== SELENOF (Selenoprotein F), Sus scrofa ==

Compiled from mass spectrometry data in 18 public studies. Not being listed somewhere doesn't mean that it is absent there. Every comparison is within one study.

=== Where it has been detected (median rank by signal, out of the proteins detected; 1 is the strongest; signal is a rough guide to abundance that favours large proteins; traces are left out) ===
- distal colon [rank 730 of 3200 (1 study)]
- granulosa cells [rank 1100 of 4300 (1 study)]
- jejunum [rank 1100 of 3500 (1 study)]
- ileum [rank 1300 of 3300 (1 study)]
- pancreas [rank 2000 of 6500 (2 studies, 1900 to 2100)]
- endometrium [rank 1900 of 5100 (1 study)]
- stomach pylorus [rank 1500 of 3000 (1 study)]
- WSL cells [rank 1800 of 3300 (2 studies, 1700 to 1900)]
- lung [rank 1600 of 2800 (2 studies, 420 to 2800)]
- heart left ventricle [rank 1900 of 3500 (1 study)]
- muscle satellite cells [rank 1600 of 2700 (1 study)]
- liver [rank 2500 of 5600 (1 study)]
- peripheral blood mononuclear cells [rank 1800 of 2800 (1 study)]
- pancreatic ductal organoids [rank 3100 of 8300 (1 study)]
- skeletal muscle [rank 1900 of 3000 (1 study)]
- lung [rank 3600 of 6100 (1 study)]
- right atrium [rank 3500 of 5200 (1 study)]
- left atrium [rank 3600 of 5200 (1 study)]
- anterior pituitary cells [rank 4200 of 6400 (1 study)]